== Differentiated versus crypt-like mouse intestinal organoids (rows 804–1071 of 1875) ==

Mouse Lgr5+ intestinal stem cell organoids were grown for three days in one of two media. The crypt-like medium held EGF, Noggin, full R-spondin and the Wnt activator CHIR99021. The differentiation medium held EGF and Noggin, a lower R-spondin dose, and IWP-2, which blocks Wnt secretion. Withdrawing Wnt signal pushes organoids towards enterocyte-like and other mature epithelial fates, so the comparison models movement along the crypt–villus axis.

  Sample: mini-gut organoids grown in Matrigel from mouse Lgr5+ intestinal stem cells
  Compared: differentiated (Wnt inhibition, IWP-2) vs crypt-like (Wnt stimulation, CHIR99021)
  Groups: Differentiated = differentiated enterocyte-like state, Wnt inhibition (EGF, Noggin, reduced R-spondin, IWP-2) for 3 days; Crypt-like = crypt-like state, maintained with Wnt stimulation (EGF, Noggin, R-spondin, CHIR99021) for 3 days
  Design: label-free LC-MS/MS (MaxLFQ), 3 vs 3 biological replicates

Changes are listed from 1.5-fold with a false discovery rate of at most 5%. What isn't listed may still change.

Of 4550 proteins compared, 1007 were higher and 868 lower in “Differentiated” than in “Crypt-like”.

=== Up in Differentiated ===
Ester hydrolase C11orf54 homolog (Q91V76): 2.8-fold, 3/3 agree; 12S rRNA N(4)-cytidine methyltransferase METTL15 (Mettl15): 2.8-fold, 2/2 agree; Coronin-7 (Coro7): 2.8-fold, 3/3 agree; ADP-ribosyl cyclase/cyclic ADP-ribose hydrolase 1 (Cd38): 2.8-fold, 3/3 agree; Epidermal growth factor receptor kinase substrate 8-like protein 3 (Eps8l3): 2.8-fold, 3/3 agree; Interferon alpha-inducible protein 27-like protein 2B (Ifi27l2b): 2.8-fold, 3/3 agree; Ornithine aminotransferase, mitochondrial (Oat): 2.8-fold, 3/3 agree; Serine/threonine-protein kinase SMG1 (Smg1): 2.7-fold, 3/3 agree; Secernin-2 (Scrn2): 2.7-fold, 3/3 agree; Biotinidase (Btd): 2.7-fold, 3/3 agree; Isoamyl acetate-hydrolyzing esterase 1 homolog (Iah1): 2.7-fold, 3/3 agree; Secretogranin-1 (Chgb): 2.7-fold, 3/3 agree; Fructose-1,6-bisphosphatase isozyme 2 (Fbp2): 2.7-fold, 3/3 agree; U8 snoRNA-decapping enzyme (Nudt16): 2.7-fold, 3/3 agree; Putative protein-lysine deacylase ABHD14B (Abhd14b): 2.7-fold, 3/3 agree; Glutathione S-transferase omega-1 (Gsto1): 2.7-fold, 3/3 agree; Phytanoyl-CoA dioxygenase, peroxisomal (Phyh): 2.7-fold, 3/3 agree; Aldo-keto reductase family 1 member C18 (Akr1c18/Akr1c21/Akr1c6): 2.7-fold, 3/3 agree; Peroxisomal membrane protein PEX16 (Pex16): 2.7-fold, 3/3 agree; Glucocorticoid receptor (Nr3c1): 2.7-fold, 3/3 agree; Carnitine O-palmitoyltransferase 2, mitochondrial (Cpt2): 2.7-fold, 3/3 agree.
Thioredoxin domain-containing protein 17 (Txndc17): 2.7-fold, 3/3 agree; N-acylethanolamine-hydrolyzing acid amidase (Naaa): 2.7-fold, 3/3 agree; Malonyl-CoA decarboxylase, mitochondrial (Mlycd): 2.6-fold, 3/3 agree; Single Ig IL-1-related receptor (Sigirr): 2.6-fold, 3/3 agree; Small COPII coat GTPase SAR1B (Sar1b): 2.6-fold, 3/3 agree; Coiled-coil domain-containing protein 134 (Ccdc134): 2.6-fold, 3/3 agree; 4-trimethylaminobutyraldehyde dehydrogenase (Aldh9a1): 2.6-fold, 3/3 agree; Stomatin (Stom): 2.6-fold, 3/3 agree; Protein LZIC (Lzic): 2.6-fold, 3/3 agree; Peroxisomal membrane protein 11A (Pex11a): 2.6-fold, 3/3 agree; 1,5-anhydro-D-fructose reductase (Akr1e2): 2.6-fold, 3/3 agree; Olfactomedin-4 (Olfm4): 2.6-fold, 3/3 agree; Sodium bicarbonate cotransporter 3 (Slc4a7): 2.6-fold, 3/3 agree; Carboxypeptidase E (Cpe): 2.6-fold, 3/3 agree; Lysosomal cobalamin transport escort protein LMBD1 (Lmbrd1): 2.6-fold, 3/3 agree; PDZ domain-containing protein GIPC2 (Gipc2): 2.6-fold, 3/3 agree; Gamma-glutamylaminecyclotransferase (Ggact): 2.6-fold, 3/3 agree; Glutaredoxin-1 (Glrx): 2.6-fold, 3/3 agree; D-glutamate cyclase, mitochondrial (Dglucy): 2.6-fold, 3/3 agree; Transmembrane protein 253 (Tmem253): 2.6-fold, 3/3 agree; Pyridoxine-5'-phosphate oxidase (Pnpo): 2.6-fold, 3/3 agree.
Peroxisomal multifunctional enzyme type 2 (Hsd17b4): 2.5-fold, 3/3 agree; Long-chain specific acyl-CoA dehydrogenase, mitochondrial (Acadl): 2.5-fold, 3/3 agree; Protein odr-4 homolog (Odr4): 2.5-fold, 3/3 agree; Caspase-6 (Casp6): 2.5-fold, 3/3 agree; Fatty-acid amide hydrolase 1 (Faah): 2.5-fold, 3/3 agree; Tyrosine-protein kinase FRK (Frk): 2.5-fold, 3/3 agree; Hydroxysteroid dehydrogenase-like protein 2 (Hsdl2): 2.5-fold, 3/3 agree; Pyridoxal kinase (Pdxk): 2.5-fold, 3/3 agree; Guanidino acid hydrolase, mitochondrial (Agmat): 2.5-fold, 3/3 agree; Cytosolic 10-formyltetrahydrofolate dehydrogenase (Aldh1l1): 2.5-fold, 3/3 agree; Myotubularin (Mtm1): 2.5-fold, 3/3 agree; Protein mono-ADP-ribosyltransferase PARP4 (Parp4): 2.5-fold, 3/3 agree; ADP-ribosylation factor GTPase-activating protein 3 (Arfgap3): 2.5-fold, 3/3 agree; Glutathione S-transferase P 1 (Gstp1): 2.5-fold, 3/3 agree; Carotenoid-cleaving dioxygenase, mitochondrial (Bco2): 2.5-fold, 3/3 agree; Molybdenum cofactor biosynthesis protein 1 (Mocs1): 2.5-fold, 3/3 agree; Plastin-1 (Pls1): 2.5-fold, 3/3 agree; Transmembrane protein 45B (Tmem45b): 2.5-fold, 3/3 agree; Malate dehydrogenase, mitochondrial (Mdh2): 2.5-fold, 3/3 agree; Insulin receptor (Insr): 2.5-fold, 3/3 agree; NADPH--cytochrome P450 reductase (Por): 2.5-fold, 3/3 agree.
von Willebrand factor A domain-containing protein 5A (Vwa5a): 2.5-fold, 3/3 agree; Myosin light chain kinase, smooth muscle (Mylk): 2.4-fold, 3/3 agree; Gasdermin-D (Gsdmd): 2.4-fold, 3/3 agree; Protein disulfide-isomerase (P4hb): 2.4-fold, 3/3 agree; Sphingosine kinase 2 (Sphk2): 2.4-fold, 3/3 agree; AT-rich interactive domain-containing protein 2 (Arid2): 2.4-fold, 3/3 agree; Calpain-9 (Capn9): 2.4-fold, 2/2 agree; Endophilin-A1 (Sh3gl2): 2.4-fold, 3/3 agree; Choline-phosphate cytidylyltransferase A (Pcyt1a): 2.4-fold, 3/3 agree; Endonuclease G, mitochondrial (Endog): 2.4-fold, 3/3 agree; L-fucose kinase (Fcsk): 2.4-fold, 3/3 agree; Aldo-keto reductase family 1 member A1 (Akr1a1): 2.4-fold, 3/3 agree; Protein FAM3C (Fam3c): 2.4-fold, 3/3 agree; Phospholipid scramblase 1 (Plscr1): 2.4-fold, 3/3 agree; 2-oxoglutarate dehydrogenase complex component E1 (Ogdh): 2.4-fold, 3/3 agree; Phosphopantothenate--cysteine ligase (Ppcs): 2.4-fold, 3/3 agree; Enoyl-CoA delta isomerase 2 (Eci2): 2.4-fold, 3/3 agree; Persulfide dioxygenase ETHE1, mitochondrial (Ethe1): 2.4-fold, 3/3 agree; Golgin subfamily A member 1 (Golga1): 2.4-fold, 3/3 agree; UMP-CMP kinase (Cmpk1): 2.4-fold, 3/3 agree; S-adenosylhomocysteine hydrolase-like protein 1 (Ahcyl1): 2.4-fold, 3/3 agree.
OCIA domain-containing protein 2 (Ociad2): 2.4-fold, 3/3 agree; Maleylacetoacetate isomerase (Gstz1): 2.4-fold, 3/3 agree; Myosin-14 (Myh14): 2.4-fold, 3/3 agree; 2-5A-dependent ribonuclease (Rnasel): 2.4-fold, 3/3 agree; Bifunctional 3'-phosphoadenosine 5'-phosphosulfate synthase 1 (Papss1): 2.4-fold, 3/3 agree; Golgin subfamily A member 4 (Golga4): 2.4-fold, 3/3 agree; Epsin-1 (Epn1): 2.4-fold, 3/3 agree; Vezatin (Vezt): 2.4-fold, 3/3 agree; Ubiquinone biosynthesis protein COQ9, mitochondrial (Coq9): 2.4-fold, 3/3 agree; Nicotinamide phosphoribosyltransferase (Nampt): 2.4-fold, 3/3 agree; Very long-chain specific acyl-CoA dehydrogenase, mitochondrial (Acadvl): 2.3-fold, 3/3 agree; Early endosome antigen 1 (Eea1): 2.3-fold, 3/3 agree; Calcium/calmodulin-dependent protein kinase type 1D (Camk1d): 2.3-fold, 3/3 agree; Acyl-protein thioesterase 1 (Lypla1): 2.3-fold, 3/3 agree; Torsin-1A-interacting protein 2 (Tor1aip2): 2.3-fold, 3/3 agree; Villin-1 (Vil1): 2.3-fold, 3/3 agree; Aflatoxin B1 aldehyde reductase member 2 (Akr7a2): 2.3-fold, 3/3 agree; Mevalonate kinase (Mvk): 2.3-fold, 3/3 agree; AMP deaminase 3 (Ampd3): 2.3-fold, 3/3 agree; Glutathione S-transferase 3, mitochondrial (Mgst3): 2.3-fold, 3/3 agree; Dehydrogenase/reductase SDR family member 4 (Dhrs4): 2.3-fold, 3/3 agree.
Magnesium-dependent phosphatase 1 (Mdp1): 2.3-fold, 3/3 agree; H-2 class I histocompatibility antigen, Q10 alpha chain (H2-Q10): 2.3-fold, 3/3 agree; Delta(3,5)-Delta(2,4)-dienoyl-CoA isomerase, mitochondrial (Ech1): 2.3-fold, 3/3 agree; Hydroxymethylglutaryl-CoA lyase, mitochondrial (Hmgcl): 2.3-fold, 3/3 agree; Trifunctional enzyme subunit beta, mitochondrial (Hadhb): 2.3-fold, 3/3 agree; Golgi phosphoprotein 3-like (Golph3l): 2.3-fold, 3/3 agree; NHL repeat-containing protein 3 (Nhlrc3): 2.3-fold, 3/3 agree; Electron transfer flavoprotein-ubiquinone oxidoreductase, mitochondrial (Etfdh): 2.3-fold, 3/3 agree; 5'-AMP-activated protein kinase catalytic subunit alpha-2 (Prkaa2): 2.3-fold, 3/3 agree; Ribokinase (Rbks): 2.3-fold, 3/3 agree; Glutamate--cysteine ligase catalytic subunit (Gclc): 2.3-fold, 3/3 agree; NAD kinase 2, mitochondrial (Nadk2): 2.3-fold, 3/3 agree; Protein phosphatase 1A (Ppm1a): 2.3-fold, 3/3 agree; Glyoxylate reductase/hydroxypyruvate reductase (Grhpr): 2.3-fold, 3/3 agree; ATP-binding cassette sub-family D member 3 (Abcd3): 2.3-fold, 3/3 agree; 3 beta-hydroxysteroid dehydrogenase/Delta 5-->4-isomerase type 3 (Hsd3b3/Hsd3b6): 2.3-fold, 3/3 agree; Arylamine N-acetyltransferase 2 (Nat2): 2.2-fold, 3/3 agree; Rho GTPase-activating protein 18 (Arhgap18): 2.2-fold, 3/3 agree; Enoyl-CoA delta isomerase 1, mitochondrial (Eci1): 2.2-fold, 3/3 agree; 2-hydroxyacyl-CoA lyase 2 (Ilvbl): 2.2-fold, 3/3 agree; Peroxiredoxin-5, mitochondrial (Prdx5): 2.2-fold, 3/3 agree.
Baculoviral IAP repeat-containing protein 1b (Naip2): 2.2-fold, 3/3 agree; Lysophospholipid acyltransferase 5 (Lpcat3): 2.2-fold, 3/3 agree; Galectin-4 (Lgals4): 2.2-fold, 3/3 agree; Sphingosine-1-phosphate lyase 1 (Sgpl1): 2.2-fold, 3/3 agree; Deaminated glutathione amidase (Nit1): 2.2-fold, 3/3 agree; Sulfide:quinone oxidoreductase, mitochondrial (Sqor): 2.2-fold, 3/3 agree; Low-density lipoprotein receptor (Ldlr): 2.2-fold, 3/3 agree; Phosphoribosyl pyrophosphate synthase-associated protein 1 (Prpsap1): 2.2-fold, 3/3 agree.

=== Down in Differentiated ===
Protein SDA1 homolog (Sdad1): 2.1-fold, 3/3 agree; Matrilysin (Mmp7): 2.1-fold, 3/3 agree; Coiled-coil domain-containing protein 12 (Ccdc12): 2.1-fold, 3/3 agree; Renin receptor (Atp6ap2): 2.1-fold, 3/3 agree; General transcription factor 3C polypeptide 5 (Gtf3c5): 2.1-fold, 3/3 agree; Transcription factor ETV6 (Etv6): 2.1-fold, 3/3 agree; Coiled-coil domain-containing protein 50 (Ccdc50): 2.1-fold, 3/3 agree; Folylpolyglutamate synthase, mitochondrial (Fpgs): 2.1-fold, 3/3 agree.
Protein HGH1 homolog (Hgh1): 2.1-fold, 3/3 agree; Ras suppressor protein 1 (Rsu1): 2.1-fold, 3/3 agree; Acireductone dioxygenase (Adi1): 2.1-fold, 3/3 agree; Forkhead box protein P4 (Foxp4): 2.1-fold, 3/3 agree; Zyxin (Zyx): 2.1-fold, 3/3 agree; Non-histone chromosomal protein HMG-17 (Hmgn2): 2.1-fold, 3/3 agree; Large ribosomal subunit protein mL66 (Mrps18a): 2.1-fold, 3/3 agree; Kinesin-like protein KIF11 (Kif11): 2.1-fold, 3/3 agree.
Tubulin alpha-1C chain (Tuba1c/Tuba8): 2.1-fold, 3/3 agree; Exosome complex component 10 (Exosc10): 2.1-fold, 3/3 agree; Notchless protein homolog 1 (Nle1): 2.1-fold, 3/3 agree; Pyrroline-5-carboxylate reductase 2 (Pycr2): 2.1-fold, 3/3 agree; Chromobox protein homolog 3 (Cbx3): 2.1-fold, 3/3 agree; Nuclear autoantigenic sperm protein (Nasp): 2.1-fold, 3/3 agree; Lamina-associated polypeptide 2, isoforms alpha/zeta (Tmpo): 2.1-fold, 3/3 agree; RNA binding motif protein, X-linked-like-1 (Rbmxl1): 2.1-fold, 3/3 agree.
Cohesin subunit SA-1 (Stag1): 2.1-fold, 3/3 agree; Proteasome assembly chaperone 2 (Psmg2): 2.1-fold, 3/3 agree; Protein misato homolog 1 (Msto1): 2.1-fold, 3/3 agree; DNA repair protein XRCC1 (Xrcc1): 2.1-fold, 3/3 agree; Prolyl 4-hydroxylase subunit alpha-1 (P4ha1): 2-fold, 3/3 agree; RNA binding protein fox-1 homolog 2 (Rbfox2/Rbfox1/Rbfox3): 2-fold, 3/3 agree; 5'-3' exonuclease PLD3 (Pld3): 2-fold, 3/3 agree; Testis-expressed protein 10 (Tex10): 2-fold, 3/3 agree.
Serine/threonine-protein kinase VRK2 (Vrk2): 2-fold, 3/3 agree; DNA mismatch repair protein Msh6 (Msh6): 2-fold, 3/3 agree; General transcription factor 3C polypeptide 1 (Gtf3c1): 2-fold, 3/3 agree; Protein CMSS1 (Cmss1): 2-fold, 3/3 agree; Nuclear receptor coactivator 5 (Ncoa5): 2-fold, 3/3 agree; Carbonic anhydrase-related protein (Ca8): 2-fold, 3/3 agree; Alkyldihydroxyacetonephosphate synthase, peroxisomal (Agps): 2-fold, 3/3 agree; Interferon regulatory factor 2-binding protein 2 (Irf2bp2): 2-fold, 3/3 agree.
Queuine tRNA-ribosyltransferase catalytic subunit 1 (Qtrt1): 2-fold, 3/3 agree; Protein phosphatase 1 regulatory subunit 1B (Ppp1r1b): 2-fold, 3/3 agree; rRNA 2'-O-methyltransferase fibrillarin (Fbl): 2-fold, 3/3 agree; Trifunctional purine biosynthetic protein adenosine-3 (Gart): 2-fold, 3/3 agree; Ribosomal oxygenase 2 (Riox2): 2-fold, 3/3 agree; NPC intracellular cholesterol transporter 1 (Npc1): 2-fold, 3/3 agree; Biorientation of chromosomes in cell division protein 1-like 1 (Bod1l): 2-fold, 3/3 agree; Integrin beta-4 (Itgb4): 2-fold, 3/3 agree.
Metal-response element-binding transcription factor 2 (Mtf2): 2-fold, 3/3 agree; Nucleophosmin (Npm1): 2-fold, 3/3 agree; SWI/SNF complex subunit SMARCC1 (Smarcc1): 2-fold, 3/3 agree; High mobility group protein B3 (Hmgb3): 2-fold, 3/3 agree; Condensin-2 complex subunit H2 (Ncaph2): 2-fold, 3/3 agree; Retinol dehydrogenase 10 (Rdh10): 2-fold, 3/3 agree; Tubulin beta-5 chain (Tubb5): 2-fold, 3/3 agree; Ribosome biogenesis protein NOP53 (Nop53): 2-fold, 3/3 agree.
Heat shock protein 105 kDa (Hsph1): 2-fold, 3/3 agree; Integrin alpha-2 (Itga2): 2-fold, 3/3 agree; Annexin A5 (Anxa5): 2-fold, 3/3 agree; RNA-binding protein Musashi homolog 2 (Msi2): 2-fold, 3/3 agree; Proprotein convertase subtilisin/kexin type 9 (Pcsk9): 2-fold, 3/3 agree; Protein phosphatase inhibitor 2 (Ppp1r2): 2-fold, 3/3 agree; Integrator complex subunit 4 (Ints4): 2-fold, 3/3 agree; Dystroglycan 1 (Dag1): 2-fold, 3/3 agree.
Nuclear pore complex protein Nup50 (Nup50): 2-fold, 3/3 agree; Alpha-aminoadipic semialdehyde dehydrogenase (Aldh7a1): 2-fold, 3/3 agree; Nucleolar protein 56 (Nop56): 2-fold, 3/3 agree; Replication termination factor 2 (Rtf2): 2-fold, 3/3 agree; Pogo transposable element with ZNF domain (Pogz): 2-fold, 3/3 agree; Kinesin-like protein KIF20A (Kif20a): 2-fold, 2/2 agree; Leucine-rich repeat flightless-interacting protein 1 (Lrrfip1): 2-fold, 3/3 agree; ATP-dependent DNA helicase DDX31 (Ddx31): 2-fold, 3/3 agree.
Heat shock 70 kDa protein 1B (Hspa1b/Hspa1a): 2-fold, 3/3 agree; Ribonuclease H2 subunit B (Rnaseh2b): 2-fold, 3/3 agree; Ubiquilin-2 (Ubqln2): 1.9-fold, 3/3 agree; RNA cytosine C(5)-methyltransferase NSUN2 (Nsun2): 1.9-fold, 3/3 agree; Histone-binding protein RBBP7 (Rbbp7): 1.9-fold, 3/3 agree; SWI/SNF-related matrix-associated actin-dependent regulator of chromatin subfamily A member 5 (Smarca5): 1.9-fold, 3/3 agree; E3 ubiquitin-protein ligase TRIP12 (Trip12): 1.9-fold, 3/3 agree; RNA-binding protein Raly (Raly): 1.9-fold, 3/3 agree.
Histone-binding protein RBBP4 (Rbbp4): 1.9-fold, 3/3 agree; CDKN2AIP N-terminal-like protein (Cdkn2aipnl): 1.9-fold, 3/3 agree; Probable RNA-binding protein 19 (Rbm19): 1.9-fold, 3/3 agree; Protein PALS2 (Pals2): 1.9-fold, 3/3 agree; FACT complex subunit SPT16 (Supt16h): 1.9-fold, 3/3 agree; Neutral cholesterol ester hydrolase 1 (Nceh1): 1.9-fold, 3/3 agree; H/ACA ribonucleoprotein complex subunit 2 (Nhp2): 1.9-fold, 3/3 agree; High mobility group protein HMG-I/HMG-Y (Hmga1): 1.9-fold, 3/3 agree.
Importin-11 (Ipo11): 1.9-fold, 3/3 agree; Heat shock 70 kDa protein 4L (Hspa4l): 1.9-fold, 3/3 agree; Active regulator of SIRT1 (Rps19bp1): 1.9-fold, 3/3 agree; DNA-directed RNA polymerase I subunit RPA34 (Polr1g): 1.9-fold, 3/3 agree; Oligoribonuclease, mitochondrial (Rexo2): 1.9-fold, 3/3 agree; Four and a half LIM domains protein 2 (Fhl2): 1.9-fold, 3/3 agree; NmrA-like family domain-containing protein 1 (Nmral1): 1.9-fold, 3/3 agree; Chromatin accessibility complex protein 1 (Chrac1): 1.9-fold, 3/3 agree.
Serine hydroxymethyltransferase, mitochondrial (Shmt2): 1.9-fold, 3/3 agree; Transmembrane protein 209 (Tmem209): 1.9-fold, 3/3 agree; ADP-sugar pyrophosphatase (Nudt5): 1.9-fold, 3/3 agree; Extended synaptotagmin-1 (Esyt1): 1.9-fold, 3/3 agree; Protein RCC2 (Rcc2): 1.9-fold, 3/3 agree; Fos-related antigen 2 (Fosl2): 1.9-fold, 3/3 agree; B box and SPRY domain-containing protein (Bspry): 1.9-fold, 3/3 agree; Dedicator of cytokinesis protein 7 (Dock7): 1.9-fold, 3/3 agree.
STING ER exit protein (Steep1): 1.9-fold, 3/3 agree; DnaJ homolog subfamily C member 2 (Dnajc2): 1.9-fold, 3/3 agree; Translation machinery-associated protein 16 (Tma16): 1.9-fold, 3/3 agree; Craniofacial development protein 1 (Cfdp1): 1.9-fold, 3/3 agree; Keratin, type II cytoskeletal 7 (Krt7): 1.9-fold, 3/3 agree; 60S ribosome subunit biogenesis protein NIP7 homolog (Nip7): 1.9-fold, 3/3 agree; Polynucleotide 5'-hydroxyl-kinase NOL9 (Nol9): 1.9-fold, 3/3 agree; MORC family CW-type zinc finger protein 3 (Morc3): 1.9-fold, 3/3 agree.
Nucleobindin-2 (Nucb2): 1.9-fold, 3/3 agree; Mitogen-activated protein kinase kinase kinase 20 (Map3k20): 1.9-fold, 3/3 agree; Treacle protein (Tcof1): 1.9-fold, 3/3 agree; Chromobox protein homolog 5 (Cbx5): 1.9-fold, 3/3 agree; Cyclin-T1 (Ccnt1): 1.9-fold, 3/3 agree; YTH domain-containing family protein 2 (Ythdf2): 1.9-fold, 3/3 agree; Sphingomyelin phosphodiesterase 4 (Smpd4): 1.9-fold, 3/3 agree; Nucleolar protein 58 (Nop58): 1.9-fold, 3/3 agree.
Protein YIF1B (Yif1b): 1.9-fold, 3/3 agree; Ribosome biogenesis protein WDR12 (Wdr12): 1.9-fold, 3/3 agree; tRNA (34-2'-O)-methyltransferase regulator WDR6 (Wdr6): 1.9-fold, 3/3 agree; Protein ZNRD2 (Znrd2): 1.9-fold, 3/3 agree; H/ACA ribonucleoprotein complex subunit DKC1 (Dkc1): 1.9-fold, 3/3 agree; Solute carrier family 2, facilitated glucose transporter member 1 (Slc2a1): 1.9-fold, 3/3 agree; Transferrin receptor protein 1 (Tfrc): 1.9-fold, 3/3 agree; Protein phosphatase 1 regulatory subunit 14B (Ppp1r14b): 1.9-fold, 3/3 agree.
Centrin-2 (Cetn2/Cetn1): 1.9-fold, 3/3 agree; Spermatid perinuclear RNA-binding protein (Strbp): 1.9-fold, 3/3 agree; Chromobox protein homolog 1 (Cbx1): 1.9-fold, 3/3 agree; Cleavage and polyadenylation specificity factor subunit 2 (Cpsf2): 1.9-fold, 3/3 agree; Septin-2 (Septin2): 1.9-fold, 3/3 agree; Periodic tryptophan protein 1 homolog (Pwp1): 1.9-fold, 3/3 agree.